**Human urine of kidney transplant recipients 1 year after surgery compared with living donors before donation**

Urine from kidney recipients 1 year after living-donor transplantation was compared with urine from living donors before donation, using label-free mass spectrometry. By one year the graft has usually stabilised, but recipients stay on immunosuppressive drugs and depend on a single transplanted kidney. Donors and recipients are different people.

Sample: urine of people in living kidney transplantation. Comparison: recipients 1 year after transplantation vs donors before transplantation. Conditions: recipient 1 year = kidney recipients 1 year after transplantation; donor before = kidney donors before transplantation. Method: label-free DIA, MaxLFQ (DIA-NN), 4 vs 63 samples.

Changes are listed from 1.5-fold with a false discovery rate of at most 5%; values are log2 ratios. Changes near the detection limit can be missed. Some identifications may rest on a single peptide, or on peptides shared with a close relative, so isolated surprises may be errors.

Of 1134 proteins compared, 128 were higher and 79 lower in “recipient 1 year” than in “donor before”.

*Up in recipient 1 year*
• CPA1: +4.1
• RBP2: +3.9
• RBP4: +3.9
• CST6: +3.8
• MYOC: +3.6
• FETUB: +3.5
• MYDGF: +3.5
• COTL1: +3.2
• PI16: +3.1
• SH3BGRL3: +3.1
• AHSG: +3.1
• AZGP1: +3.0
• ADIPOQ: +2.9
• GP1BA: +2.9
• PFN1: +2.9
• C8G: +2.9
• ORM1: +2.9
• DPT: +2.8
• GM2A: +2.8
• CTSZ: +2.7
• IGKV3-20: +2.7
• COLEC12: +2.6
• VCAM1: +2.6
• IGLV2-11: +2.6
• CFHR4: +2.6
• LRG1: +2.6
• IGLV3-19: +2.5
• IGKV3D-15: +2.5
• REG1A: +2.5
• EFEMP1: +2.5
• OGN: +2.5
• IGKV2D-29: +2.5
• PTGDS: +2.4
• IGLV6-57: +2.4
• ENPEP: +2.4
• LY6D: +2.4
• ORM2: +2.4
• AGT: +2.4
• IFT25: +2.3
• GSN: +2.3
• PEBP4: +2.3
• FAH: +2.2
• SCUBE2: +2.2
• IGLL5: +2.2
• LUM: +2.2
• PLA2G15: +2.2
• IGHG3: +2.1
• PILRA: +2.1
• PTPRG: +2.1
• EPHA4: +2.0
• FBLN5: +2.0
• IGLV3-25: +2.0
• IGKV1-5: +2.0
• APOD: +1.9
• CDH13: +1.9
• ACVR1B: +1.9
• AMBP: +1.9
• CADM3: +1.9
• IGKV3D-20: +1.9
• ENDOD1: +1.9
• COL6A2: +1.9
• HPX: +1.9
• ABHD14B: +1.9
• MLEC: +1.8
• DKK3: +1.8
• LYVE1: +1.8
• FABP1: +1.8
• IGKJ1: +1.8
• COCH: +1.8
• CD93: +1.8
• EPHA1: +1.8
• TNFRSF1A: +1.8
• F11R: +1.8
• TLN1: +1.7
• IGKV3-7: +1.7
• CD46: +1.7
• SLURP2: +1.7
• IGKV6-21: +1.7
• IFNAR2: +1.7
• PGLYRP1: +1.7
• TWSG1: +1.6
• CD14: +1.6
• URM1: +1.6
• VSIG4: +1.6
• EFNB1: +1.6
• TPP1: +1.6
• IGKV3D-11/IGKV3-11: +1.6
• FUCA2: +1.6
• CD300LF: +1.6
• TMED7: +1.6
• ARHGAP1: +1.6
• PAPPA2: +1.6
• ALCAM: +1.5
• ART3: +1.5
• IGSF8: +1.5
• NCAM2: +1.5
• IGKV2D-24/IGKV2-24: +1.5
• COL12A1: +1.5
• TK2: +1.5
• LBP: +1.5
• CELA2A/CELA2B: +1.4
• IGLC2/IGLC3: +1.4
• NECTIN2: +1.4
• GNS: +1.4
• TFPI: +1.4
• TMEM106B: +1.3
• APOH: +1.3
• CTSD: +1.3
• EIF6: +1.3
• CTSC: +1.3
• VWF: +1.2
• F9: +1.2
• FUCA1: +1.2
• FBLN7: +1.2
• PEBP1: +1.2
• EPHB4: +1.1
• C7: +1.1
• GPX3: +1.1
• FBN1: +1.0
• EGFR: +0.9
• PLAUR: +0.9
• TNXB: +0.9
• SELENBP1: +0.9
• COPB2: +0.9
• ITIH4: +0.9
• HSPG2: +0.8
• CD163: +0.8
• HPN: +0.7

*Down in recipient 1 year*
• UMOD: -3.1
• IDH2: -2.9
• CADM1: -2.4
• TKFC: -2.3
• EGF: -2.3
• B3GNT2: -2.2
• MAN1A1: -2.0
• GSTA1/GSTA2: -1.9
• RECK: -1.8
• CD9: -1.7
• SERPINA4: -1.7
• APOE: -1.7
• EPS8L2: -1.6
• SLC2A5: -1.6
• SLC17A5: -1.5
• LANCL1: -1.5
• SERPINA5: -1.5
• ANXA7: -1.5
• MXRA8: -1.4
• GMDS: -1.4
• PODXL: -1.4
• BCAM: -1.4
• DNER: -1.4
• XPNPEP2: -1.4
• DDC: -1.4
• FRK: -1.3
• ARRDC1: -1.3
• CNTN1: -1.3
• CHMP2A: -1.3
• GNA11: -1.3
• IST1: -1.3
• RRAS2: -1.3
• RRAS: -1.2
• SHMT1: -1.2
• MELTF: -1.2
• FLRT2: -1.2
• ABCB1: -1.2
• ANXA11: -1.2
• GNAI3: -1.2
• GAS6: -1.2
• IGLON5: -1.2
• TSPAN1: -1.2
• PDCD6IP: -1.1
• TPI1: -1.1
• GNB1: -1.1
• GPNMB: -1.1
• GPRC5C: -1.1
• AHCYL1/AHCYL2: -1.1
• GNAS: -1.1
• PLSCR1: -1.0
• IGFALS: -1.0
• GPRC5B: -1.0
• ASS1: -1.0
• PLXDC2: -1.0
• CPNE3: -1.0
• ITM2B: -1.0
• VPS4A: -1.0
• ADH5: -1.0
• STOM: -1.0
• BROX: -0.9
• RAB35: -0.9
• OPCML: -0.9
• LGALS3BP: -0.9
• SLC12A1: -0.9
• ANXA5: -0.9
• MSN: -0.9
• RAP1A: -0.9
• PCK1: -0.9
• RAC2/RAC3/RAC1: -0.8
• APP: -0.8
• ITGB1: -0.8
• CACNA2D1: -0.8
• CPNE8: -0.8
• PTPRJ: -0.8
• PRDX6: -0.7
• NTM: -0.7
• RAB10: -0.7
• SORL1: -0.7
• ATRN: -0.6

Retinol-binding protein 4, AMBP and other plasma proteins such as fetuin-B and alpha-1-acid glycoprotein 1 remain higher in recipient urine, consistent with persisting low-grade tubular proteinuria. Uromodulin and epidermal growth factor precursor, markers of healthy tubular mass, are lower. Few recipients were sampled at one year, so differences between individuals may weigh heavily.